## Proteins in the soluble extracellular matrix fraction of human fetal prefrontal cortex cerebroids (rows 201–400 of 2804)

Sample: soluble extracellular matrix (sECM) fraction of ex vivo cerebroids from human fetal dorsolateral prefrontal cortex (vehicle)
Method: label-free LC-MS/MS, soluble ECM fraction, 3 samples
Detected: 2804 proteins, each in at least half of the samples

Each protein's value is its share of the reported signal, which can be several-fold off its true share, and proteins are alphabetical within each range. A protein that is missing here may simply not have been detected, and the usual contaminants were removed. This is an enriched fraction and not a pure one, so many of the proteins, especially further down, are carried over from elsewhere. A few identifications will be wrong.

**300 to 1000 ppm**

| Gene | Annotated in |
| --- | --- |
| ACLY | cytoplasm and cytosol |
| ACO2 |  |
| ACTR1A | cytoplasm and cytoskeleton |
| AK1 |  |
| ANK2 | cytoplasm and cytoskeleton |
| ARF4 | Golgi and membrane |
| ARL3 | Golgi and cytoplasm |
| ATAD3A |  |
| ATP1A3 | cell membrane |
| ATP2A2 | endoplasmic reticulum and sarcoplasmic reticulum membrane |
| ATP5ME | mitochondrion |
| ATP5PB | mitochondrion |
| ATP5PD | mitochondrion |
| CAND1 | cytoplasm and nucleus |
| CAP1 | cell membrane |
| CBX1 | nucleus |
| CDH2 | cell membrane and sarcolemma |
| CHD4 |  |
| CKAP4 | endoplasmic reticulum and cell membrane |
| CLTA | cytoplasmic vesicle membrane and membrane |
| COX5A | mitochondrion |
| CTBP1 | cytoplasm and nucleus |
| DDOST | endoplasmic reticulum |
| DDX1 | nucleus and cytoplasm |
| DHX15 | nucleus and nucleolus |
| DHX9 | nucleus and nucleoplasm |
| DNM3 | cytoplasm and cytoskeleton |
| EEF1A2 | endoplasmic reticulum |
| EHD1 |  |
| EIF3I | cytoplasm |
| EIF4A3 | nucleus and cytoplasm |
| EIF4G2 |  |
| ENO1 | cytoplasm and cell membrane |
| EPB41L3 |  |
| FUBP1 | nucleus |
| GANAB | endoplasmic reticulum and Golgi |
| GARS1 | cytoplasm and cell projection |
| GDI1 | cytoplasm and Golgi |
| GSTP1 | cytoplasm and mitochondrion |
| GTF2I | cytoplasm and nucleus |
| H1-4 | nucleus and chromosome |
| H3-7 | nucleus and chromosome |
| HCFC1 | cytoplasm and nucleus |
| HDAC2 | nucleus and cytoplasm |
| HK1 | mitochondrion and cytoplasm |
| HMGB1 | nucleus and chromosome |
| HNRNPA0 | nucleus |
| HNRNPD | nucleus and cytoplasm |
| HYOU1 | endoplasmic reticulum |
| IDH1 | cytoplasm and cytosol |
| IGF2BP1 | nucleus and cytoplasm |
| IGF2BP2 |  |
| ILF2 | nucleus and nucleolus |
| IQGAP2 |  |
| MACF1 | cytoplasm and cytoskeleton |
| MAPRE1 | cytoplasm and cytoskeleton |
| MARCKS | cell membrane and cytoplasm |
| MSI1 | cytoplasm and nucleus |
| MTA2 | nucleus |
| MYO5A |  |
| NAP1L1 | nucleus and melanosome |
| NBEA |  |
| NDUFS1 | mitochondrion |
| NDUFS3 | mitochondrion |
| NIPSNAP1 | mitochondrion |
| NME1-NME2 |  |
| NOVA2 | nucleus |
| P4HB | endoplasmic reticulum and melanosome |
| PABPC1 | cytoplasm and stress granule |
| PCBP2 | nucleus and cytoplasm |
| PDIA3 | endoplasmic reticulum and melanosome |
| PFKM | cytoplasm |
| PFN2 | cytoplasm and cytoskeleton |
| PGRMC1 | microsome membrane and smooth endoplasmic reticulum membrane |
| PPA1 | cytoplasm |
| PPP2R1A | cytoplasm and nucleus |
| PRDX2 | cytoplasm |
| PRDX5 | mitochondrion and cytoplasm |
| PRKAR2B | cytoplasm and cell membrane |
| PRPF19 | nucleus and nucleoplasm |
| PRPF8 | nucleus |
| PSMC4 | cytoplasm and nucleus |
| PSMC5 | cytoplasm and nucleus |
| PSMD11 | nucleus and cytoplasm |
| PSMD7 |  |
| PSPC1 | nucleus and nucleolus |
| PTBP1 |  |
| PUF60 |  |
| PYGB |  |
| RAB11B | recycling endosome membrane and cytoplasmic vesicle |
| RAB2A | endoplasmic reticulum and melanosome |
| RAB5C | cell membrane and early endosome membrane |
| RAB6A | Golgi and cytoplasmic vesicle |
| RAB7A | cytoplasmic vesicle and phagosome membrane |
| RBM14 | nucleus and nucleolus |
| RPL10 | cytoplasm |
| RPL14 | cytoplasm |
| RPL17-C18orf32 |  |
| RPL18A | cytoplasm |
| RPL19 | cytoplasm |
| RPL23 | cytoplasm |
| RPL32 |  |
| RPLP2 |  |
| RPN2 | endoplasmic reticulum |
| RPS15A | cytoplasm and nucleus |
| RPS17 | cytoplasm and nucleus |
| RPS26 | cytoplasm and cytosol |
| RPS3A | cytoplasm and nucleus |
| RPSA |  |
| RTN1 | endoplasmic reticulum and Golgi |
| SEPTIN2 | cytoplasm and cytoskeleton |
| SEPTIN3 | cytoplasm and cytoskeleton |
| SEPTIN7 | cytoplasm and chromosome |
| SF3B1 | nucleus |
| SF3B3 | nucleus |
| SFXN1 | mitochondrion |
| SLC25A11 | mitochondrion |
| SLC25A3 | mitochondrion |
| SNRPB | cytoplasm and cytosol |
| SPTBN2 | cytoplasm and cytoskeleton |
| SRSF1 |  |
| SRSF3 | nucleus and cytoplasm |
| STIP1 | cytoplasm and nucleus |
| STMN1 | cytoplasm and cytoskeleton |
| STXBP1 | cytoplasm and cytosol |
| SYNCRIP | cytoplasm and microsome |
| TARDBP | nucleus and cytoplasm |
| TCERG1 | nucleus |
| TOP2B | nucleus and nucleolus |
| UQCRB | mitochondrion |
| USP5 | cytoplasm and stress granule |
| VCP | cytoplasm and cytosol |
| VPS53 | Golgi and endosome membrane |
| YWHAB | cytoplasm and melanosome |
| YWHAG | cytoplasm and cytosol |
| YWHAQ | cytoplasm |

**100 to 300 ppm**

| Gene | Annotated in |
| --- | --- |
| AARS1 | cytoplasm and nucleus |
| ADD1 | cytoplasm and cytoskeleton |
| ADD2 | cytoplasm and cytoskeleton |
| AIFM1 | mitochondrion and cytoplasm |
| CALM2 |  |
| CARHSP1 | cytoplasm and p-body |
| CBX5 | nucleus and chromosome |
| CENPV | chromosome and centromere |
| COX5B | mitochondrion |
| CTNND1 | cell junction and adherens junction |
| CYB5R3 | endoplasmic reticulum and mitochondrion |
| DDX3X |  |
| DNM1L | cytoplasm and cytosol |
| DSTN |  |
| DYNC1LI2 | cytoplasm and cytoskeleton |
| EEF1G |  |
| EIF5A | cytoplasm and nucleus |
| ELAVL1 | cytoplasm and nucleus |
| EWSR1 | nucleus and cytoplasm |
| FMNL2 | cytoplasm |
| FOXG1 | nucleus |
| GNAO1 | cell membrane and membrane |
| GPM6A | cell membrane and cell projection |
| H1-5 | nucleus and chromosome |
| HSPA4 | cytoplasm |
| KPNB1 | cytoplasm and nucleus |
| L1CAM | cell membrane and cell projection |
| LRRC47 |  |
| MAP4K4 |  |
| MARCKSL1 | cytoplasm and cytoskeleton |
| MCM5 | nucleus and chromosome |
| NEDD4L | cytoplasm and Golgi |
| NSF | cytoplasm |
| OTUB1 |  |
| PA2G4 | cytoplasm and nucleus |
| PDHB | mitochondrion |
| PGK1 | cytoplasm and cytosol |
| PRDX3 | mitochondrion and cytoplasm |
| PRXL2A | cytoplasm and secreted |
| PSMC2 | cytoplasm |
| PSMC3 | cytoplasm and nucleus |
| PSMD3 |  |
| RAB1A | Golgi and endoplasmic reticulum |
| RAC1 | cell membrane and melanosome |
| RBM12 | nucleus |
| RBM39 | nucleus |
| RBM4 | nucleus and nucleolus |
| RPL10A | cytoplasm |
| RPS20 | cytoplasm |
| RPS27 | cytoplasm and nucleus |
| SERPINH1 | endoplasmic reticulum |
| SMARCA5 | nucleus and chromosome |
| SNRNP200 | nucleus |
| SNRPD2 | cytoplasm and cytosol |
| SNRPD3 | cytoplasm and cytosol |
| SRSF7 | nucleus and cytoplasm |
| SSB | nucleus |
| TF | secreted |
| TOMM70 | mitochondrion |
| TP53BP1 | nucleus and chromosome |
| TRA2B | nucleus |
| U2AF2 | nucleus |
| UBE2V2 |  |
| UBQLN2 | cytoplasm and nucleus |